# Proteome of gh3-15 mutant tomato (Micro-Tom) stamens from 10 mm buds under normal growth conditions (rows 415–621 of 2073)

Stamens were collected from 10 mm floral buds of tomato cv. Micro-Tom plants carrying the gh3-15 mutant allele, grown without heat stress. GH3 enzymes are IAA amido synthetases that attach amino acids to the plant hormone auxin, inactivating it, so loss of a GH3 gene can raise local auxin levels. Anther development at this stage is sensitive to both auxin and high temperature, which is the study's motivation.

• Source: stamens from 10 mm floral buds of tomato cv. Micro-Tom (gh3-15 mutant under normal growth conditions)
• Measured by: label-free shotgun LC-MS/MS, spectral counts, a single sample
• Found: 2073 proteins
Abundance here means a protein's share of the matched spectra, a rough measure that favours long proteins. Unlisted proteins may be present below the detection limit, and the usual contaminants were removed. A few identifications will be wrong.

Id	Accession	Name	Amount (%)
LOC101253410	A0A3Q7I008	NAD(P)-binding domain-containing protein	0.062
HMGS1	A0A3Q7IPS6	Hydroxymethylglutaryl-CoA synthase	0.062
Cpn21	Q9M5A8	20 kDa chaperonin, chloroplastic	0.062
LOC101243930	A0A3Q7EJ92	UMP-CMP kinase	0.062
Q40147	Q40147	Glutamate-1-semialdehyde 2,1-aminomutase, chloroplastic	0.062
A0A3Q7FC02	A0A3Q7FC02	Glucose-6-phosphate 1-dehydrogenase	0.062
LOC101255184	A0A3Q7FW72	40S ribosomal protein S7	0.062
LOC101250918	A0A3Q7HVX8	valine--tRNA ligase	0.062
DDTFR10	A0A3Q7I245	Ripening regulated protein DDTFR10	0.062
LOC101253544	A0A3Q7JFP9	Proteasome subunit alpha type	0.062
A0A3Q7JP21	A0A3Q7JP21	NAD-dependent epimerase/dehydratase domain-containing protein	0.062
A0A3Q7J519	A0A3Q7J519	malate dehydrogenase	0.062
LOC101253039	A0A3Q7IM38	Large ribosomal subunit protein uL4 C-terminal domain-containing protein	0.062
petA	Q2MI87	Cytochrome f	0.062
A0A3Q7JGF7	A0A3Q7JGF7	Subtilisin-like protease	0.062
LOC101257727	A0A3Q7JLM2	Cytochrome b-c1 complex subunit Rieske, mitochondrial	0.062
A0A3Q7ENE9	A0A3Q7ENE9	PUA domain-containing protein	0.062
LOC101055530	A0A3Q7EB31	Uncharacterized protein	0.062
LOC101263757	A0A3Q7J2J4	Nop domain-containing protein	0.062
A0A3Q7J033	A0A3Q7J033	alpha-L-fucosidase	0.062
A0A3Q7HUE5	A0A3Q7HUE5	Isopropylmalate dehydrogenase-like domain-containing protein	0.062
LOC101248896	A0A3Q7HK83	Glutathione peroxidase	0.062
ALDH11A3a	A0A3Q7H3C5	NADP-dependent glyceraldehyde-3-phosphate dehydrogenase	0.062
LOC101244777	A0A3Q7GY29	threonine synthase	0.062
A0A3Q7EGU6	A0A3Q7EGU6	Purple acid phosphatase	0.062
SSR2	A0A0C6G3Q8	Delta(24)-sterol reductase	0.062
LOC101267641	A0A3Q7IWU6	Protein TIC110, chloroplastic	0.062
CAS1	B1PLH3	Terpene cyclase/mutase family member	0.062
alpha-kGDH	A0A3Q7J1A5	dihydrolipoyllysine-residue succinyltransferase	0.062
LOC101261160	A0A3Q7I8G1	Pyruvate kinase	0.062
A0A3Q7GZ89	A0A3Q7GZ89	RNA helicase	0.062
LOC101244774	A0A3Q7GU85	Alpha/beta hydrolase fold-3 domain-containing protein	0.062
LOC101244997	A0A3Q7EQ86	GTP-binding protein SAR1A	0.062
LOC101261392	A0A3Q7J2Z9	arginine--tRNA ligase	0.062
LOC778342	A0A3Q7J6U5	PROP1-like PPR domain-containing protein	0.062
LOC543710	Q84ZX6	Sucrose-phosphatase	0.062
NDK	A0A3Q7F3S0	Nucleoside diphosphate kinase	0.062
psaD	P12372	Photosystem I reaction center subunit II, chloroplastic	0.062
LOC101254216	A0A3Q7HQ49	Non-specific lipid-transfer protein	0.062
A0A3Q7H7Q7	A0A3Q7H7Q7	DNA-directed RNA polymerase	0.062
A0A3Q7EM92	A0A3Q7EM92	DNA/RNA-binding protein Alba-like domain-containing protein	0.058
ARG1	Q5UNS2	arginase	0.058
LOC101264039	A0A3Q7HM51	3-oxoacyl-[acyl-carrier-protein] synthase I, chloroplastic	0.058
TFT9	P93214	14-3-3 protein 9	0.058
A0A3Q7GB48	A0A3Q7GB48	Thioredoxin domain-containing protein	0.058
LOC101250018	A0A3Q7HGQ3	Uncharacterized protein	0.058
A0A3Q7HU74	A0A3Q7HU74	Translation initiation factor IF-2, mitochondrial	0.058
LOC101246866	A0A3Q7EMP6	SMP domain-containing protein	0.058
A0A3Q7FPB3	A0A3Q7FPB3	adenylate kinase	0.058
A0A3Q7H6T8	A0A3Q7H6T8	G-patch domain-containing protein	0.058
LOC101263617	A0A3Q7GST8	Lipoyl-binding domain-containing protein	0.058
PsbQ	Q672Q6	16 kDa subunit of oxygen evolving system of photosystem II	0.058
LOC101263049	A0A3Q7EA02	Peptidyl-prolyl cis-trans isomerase	0.058
A0A3Q7H1H4	A0A3Q7H1H4	Carboxypeptidase	0.058
LOC101247918	A0A3Q7GPU8	aspartate--tRNA ligase	0.058
app2	Q93X45	Xaa-Pro aminopeptidase	0.058
SleIF(iso)4G	K7T8S0	Eukaryotic translation initiation factor iso4G	0.058
A0A3Q7H4V9	A0A3Q7H4V9	26S proteasome regulatory subunit 6B homolog	0.058
LOC101244534	A0A3Q7EUS0	Probable 26S proteasome non-ATPase regulatory subunit 3	0.058
A0A3Q7FWZ9	A0A3Q7FWZ9	RuBisCO large subunit-binding protein subunit beta, chloroplastic	0.058
A0A3Q7F104	A0A3Q7F104	Uncharacterized protein	0.058
A0A3Q7FU49	A0A3Q7FU49	GB1/RHD3-type G domain-containing protein	0.058
A0A3Q7FV11	A0A3Q7FV11	H(+)-exporting diphosphatase	0.058
A0A3Q7G570	A0A3Q7G570	UDP-arabinopyranose mutase	0.058
A0A3Q7G7T0	A0A3Q7G7T0	peroxidase	0.058
A0A3Q7H2W6	A0A3Q7H2W6	Carboxypeptidase	0.058
A0A3Q7GSY1	A0A3Q7GSY1	Uncharacterized protein	0.058
LOC101244074	A0A3Q7H3L3	Uncharacterized protein	0.058
A0A3Q7I6P6	A0A3Q7I6P6	Heat shock 70 kDa protein 17	0.058
LOC101265974	A0A3Q7IKR1	Eukaryotic translation initiation factor 3 subunit E	0.058
P10748	P10748	3-phosphoshikimate 1-carboxyvinyltransferase, chloroplastic	0.058
ca1	Q5NE21	Carbonic anhydrase	0.058
LOC101253149	A0A3Q7ISI0	Prohibitin	0.058
A0A3Q7I7U0	A0A3Q7I7U0	DUF3700 domain-containing protein	0.058
LOC101266439	A0A3Q7HRQ8	Plastid lipid-associated protein/fibrillin conserved domain-containing protein	0.058
LOC543809	A0A3Q7GNM9	inositol-3-phosphate synthase	0.058
A0A3Q7FF30	A0A3Q7FF30	Aconitase/3-isopropylmalate dehydratase large subunit alpha/beta/alpha domain-containing protein	0.058
A0A3Q7F8Q2	A0A3Q7F8Q2	Nucleolar protein 56	0.058
A0A3Q7F9L2	A0A3Q7F9L2	Uncharacterized protein	0.058
LOC101267552	A0A3Q7EEN4	Galactokinase	0.058
LOC101260819	A0A3Q7GQR0	W2 domain-containing protein	0.058
LOC101257163	A0A3Q7G4E2	Protein disulfide-isomerase	0.058
LOC101256176	A0A3Q7G067	Methyltransferase type 11 domain-containing protein	0.058
A0A3Q7GJG3	A0A3Q7GJG3	Clathrin heavy chain	0.053
LOC101256398	A0A3Q7ICF4	40S ribosomal protein S8	0.053
A0A3Q7GAH8	A0A3Q7GAH8	Succinate dehydrogenase subunit 5, mitochondrial	0.053
LOC101244583	A0A3Q7GGM5	Pentatricopeptide repeat-containing protein-mitochondrial domain-containing protein	0.053
LOC101264531	A0A3Q7H6Y1	Uncharacterized protein	0.053
A0A3Q7J6Z2	A0A3Q7J6Z2	GDSL esterase/lipase	0.053
LOC101246756	A0A3Q7F0I2	V-type proton ATPase subunit D	0.053
LOC101257611	K4B3H5	NADH dehydrogenase [ubiquinone] iron-sulfur protein 8	0.053
LOC101268416	A0A3Q7HV74	STI1 domain-containing protein	0.053
LOC101244094	A0A3Q7HD29	Aspartate aminotransferase	0.053
AMADH1	Q56R04	Aminoaldehyde dehydrogenase 1	0.053
LOC101245066	K4C627	2-isopropylmalate synthase	0.053
LOC101247801	A0A3Q7FVJ9	Ribosomal eL28/Mak16 domain-containing protein	0.053
CHS2	P23419	Chalcone synthase 2	0.053
LOC101249702	A0A3Q7IUI9	Uncharacterized protein	0.053
LOC101245031	A0A3Q7J2T2	Uncharacterized protein	0.053
A0A3Q7JE58	A0A3Q7JE58	lysine--tRNA ligase	0.053
LOC101265253	A0A3Q7HCW0	RRM domain-containing protein	0.053
PSBP	P29795	Oxygen-evolving enhancer protein 2, chloroplastic	0.053
LOC101258992	A0A3Q7I5D6	40S ribosomal protein S24	0.053
LOC101247277	A0A3Q7FAS8	cysteine desulfurase	0.053
LOC101254424	A0A3Q7F5E5	Phospholipid/glycerol acyltransferase domain-containing protein	0.053
A0A3Q7EUP1	A0A3Q7EUP1	Dolichyl-diphosphooligosaccharide--protein glycosyltransferase 48 kDa subunit	0.053
LOC101248625	A0A3Q7EU34	Sorbitol related enzyme	0.053
LOC101249769	A0A3Q7ESA9	S-methyl-5-thioribose kinase	0.053
LOC101253589	A0A3Q7HAH2	Glucose-6-phosphate 1-dehydrogenase	0.053
TBG5	E3UVW7	Beta-galactosidase	0.053
AgpL1	Q15I66	Glucose-1-phosphate adenylyltransferase	0.053
LOC101262299	A0A3Q7FSD7	Geranylgeranyl diphosphate reductase, chloroplastic	0.053
CHRD	A0RZC9	Constitutive plastid-lipid associated protein	0.053
LOC101261490	A0A3Q7FH28	Fibrillarin	0.053
LOC101262912	A0A3Q7G675	Serine decarboxylase	0.053
LOC101268179	A0A3Q7H3K3	Prostaglandin E synthase 2	0.053
LOC101248484	A0A3Q7HHC2	Uncharacterized protein	0.053
LOC101246159	A0A3Q7HIS1	Malic enzyme	0.053
A0A3Q7HZQ4	A0A3Q7HZQ4	V-type proton ATPase subunit H	0.053
LOC101245036	A0A3Q7J964	Uncharacterized protein	0.053
A0A3Q7JDH7	A0A3Q7JDH7	K Homology domain-containing protein	0.053
pcna	Q8H0Q1	DNA sliding clamp PCNA	0.053
SPDSYN	Q9ZS45	Spermidine synthase	0.053
A0A3Q7GRY0	A0A3Q7GRY0	glutathione transferase	0.053
LOC101246709	A0A3Q7G8Y1	Actinidain	0.053
LOC101256386	A0A3Q7GSL2	Superoxide dismutase	0.053
LOC101245444	A0A3Q7JEN8	Dihydrolipoyl dehydrogenase	0.053
LOC101244576	A0A3Q7G5T4	Xylulose kinase	0.053
LOC101266270	A0A3Q7EQ78	Coatomer subunit delta	0.053
LOC101265950	A0A3Q7E824	Formate--tetrahydrofolate ligase	0.053
A0A3Q7HE62	A0A3Q7HE62	UDP-glucose 4,6-dehydratase	0.053
LOC101253501	A0A3Q7H255	Uncharacterized protein	0.053
LOC101254910	A0A3Q7H1V5	pyruvate decarboxylase	0.053
LOC101265833	A0A3Q7GZR7	Uncharacterized protein	0.053
A0A3Q7GM93	A0A3Q7GM93	pectinesterase	0.053
LOC101261603	A0A3Q7FSP7	Sulfotransferase	0.053
LOC101262200	A0A3Q7FNR9	CBS domain-containing protein	0.053
TUB	Q38MV0	Tubulin beta chain	0.053
APX2	Q3I5C3	Cytosolic ascorbate peroxidase 2	0.053
MDC	A8WBX7	Diphosphomevalonate decarboxylase	0.049
LOC101266585	K4BB06	Proteasome subunit beta	0.049
psbA	Q2MIC0	Photosystem II protein D1	0.049
ACI29	Q3SC85	60S ribosomal protein L10	0.049
LOC101253560	A0A3Q7J408	20 kDa chaperonin, chloroplastic	0.049
LOC101260765	A0A3Q7J3B1	RRM domain-containing protein	0.049
A0A3Q7H2F5	A0A3Q7H2F5	NTF2 domain-containing protein	0.049
LOC104647958	A0A3Q7GSZ7	Ferritin	0.049
HDS	Q8GZR6	4-hydroxy-3-methylbut-2-en-1-yl diphosphate synthase (ferredoxin), chloroplastic	0.049
A0A3Q7GBW7	A0A3Q7GBW7	Catalase	0.049
LOC101255800	A0A3Q7HUQ3	Glyceraldehyde-3-phosphate dehydrogenase	0.049
A0A3Q7G8C8	A0A3Q7G8C8	DNA/RNA-binding protein Alba-like domain-containing protein	0.049
LOC101254541	A0A3Q7JCM7	Peptidyl-prolyl cis-trans isomerase	0.049
LOC101252186	A0A3Q7GQ88	Histone H2B	0.049
psbD	Q2MIA5	Photosystem II D2 protein	0.049
LOC101253152	A0A3Q7F2B5	60S ribosomal protein L32	0.049
LOC101253133	A0A3Q7EPT6	Plectin/eS10 N-terminal domain-containing protein	0.049
Q42887	Q42887	phosphopyruvate hydratase	0.049
LOC101261919	A0A3Q7GD18	ATP synthase subunit beta	0.049
Lehsp100/ClpB	Q4LDR0	Heat shock protein	0.049
LOC101251734	A0A3Q7IQ99	Peptidyl-prolyl cis-trans isomerase	0.049
A0A3Q7IKU9	A0A3Q7IKU9	NAC-A/B domain-containing protein	0.049
LOC101262441	A0A3Q7IKC4	Cytochrome b-c1 complex subunit 7	0.049
A0A3Q7HRU2	A0A3Q7HRU2	Ribosomal protein L15	0.049
A0A3Q7FNQ5	A0A3Q7FNQ5	Uncharacterized protein	0.049
LOC101244800	A0A3Q7HWL8	Adenosine kinase	0.049
TCTP	Q6DUX3	Translationally-controlled tumor protein homolog	0.049
psbC	Q2MIA4	Photosystem II CP43 reaction center protein	0.049
CAB4	P14278	Chlorophyll a-b binding protein 4, chloroplastic	0.049
CD1	G1DEX3	Cutin-deficient 1 protein	0.049
LOC101247450	A0A3Q7HSI3	Uncharacterized protein	0.049
LOC101260248	A0A3Q7HCZ8	FAS1 domain-containing protein	0.049
LOC101262318	A0A3Q7H0A0	60S ribosomal protein L12	0.049
LOC101249161	A0A3Q7FX70	Peptidase M20 dimerisation domain-containing protein	0.049
LOC101249905	A0A3Q7FTS1	40S ribosomal protein S19	0.049
LOC101255494	A0A3Q7GM68	Protein transport protein SEC23	0.049
PRO1	Q41344	Profilin-1	0.049
LOC101257451	A0A3Q7FPC0	S1 motif domain-containing protein	0.049
LOC101247914	A0A3Q7GDA5	3-isopropylmalate dehydrogenase	0.049
A0A3Q7HWY2	A0A3Q7HWY2	ER membrane protein complex subunit 1	0.049
ABCC1	A0A3Q7EHP1	ABC-type xenobiotic transporter	0.049
LOC101267935	A0A3Q7EKB0	CCR4-NOT transcription complex subunit 1-like	0.049
A0A3Q7EKQ6	A0A3Q7EKQ6	Malic enzyme	0.049
A0A3Q7EN49	A0A3Q7EN49	K Homology domain-containing protein	0.049
LOC101251038	A0A3Q7EPE9	Histidine--tRNA ligase, cytoplasmic	0.049
A0A3Q7FJ73	A0A3Q7FJ73	Uncharacterized protein	0.049
LOC101265028	A0A3Q7GHL8	Dolichyl-diphosphooligosaccharide--protein glycosyltransferase subunit 2	0.049
LOC101055557	A0A3Q7IFK3	PRISE-like Rossmann-fold domain-containing protein	0.049
A0A3Q7HCY8	A0A3Q7HCY8	RNA helicase	0.049
LOC101257684	A0A3Q7HGD7	Porphobilinogen deaminase, chloroplastic	0.049
LOC101259467	A0A3Q7HPT6	La protein 1	0.049
LOC101259161	A0A3Q7HVV9	Peptidase A1 domain-containing protein	0.049
A0A3Q7I7R7	A0A3Q7I7R7	Acireductone dioxygenase	0.049
A0A3Q7I8N0	A0A3Q7I8N0	CS domain-containing protein	0.049
LOC101244927	A0A3Q7J0E0	Uridine 5'-monophosphate synthase	0.049
LOC778302	A0A3Q7GAX3	Uncharacterized protein	0.049
PYD1A	Q8H6B5	dihydropyrimidine dehydrogenase (NADP(+))	0.049
LOC101252680	A0A3Q7G6U9	Methyltransferase	0.049
LOC100500729	E0XN34	Alpha-mannosidase	0.049
LOC101262979	A0A3Q7JK86	Eukaryotic translation initiation factor 3 subunit I	0.049
LOC101246616	A0A3Q7FRB5	D-3-phosphoglycerate dehydrogenase	0.049
P37216	P37216	Phospho-2-dehydro-3-deoxyheptonate aldolase 2, chloroplastic	0.049
ALDH2B7a	A0A3Q7FSE5	Aldehyde dehydrogenase family 2 member B7a	0.049
ME1	A0A3Q7JAV3	Malic enzyme	0.049
A0A3Q7GMG1	A0A3Q7GMG1	Glutamate dehydrogenase	0.049
A0A3Q7EU87	A0A3Q7EU87	Triosephosphate isomerase, chloroplastic	0.049
FRK3	A0A3Q7FAI2	Fructokinase-2	0.049
LOC101248044	A0A3Q7EHM0	WPP domain-containing protein	0.049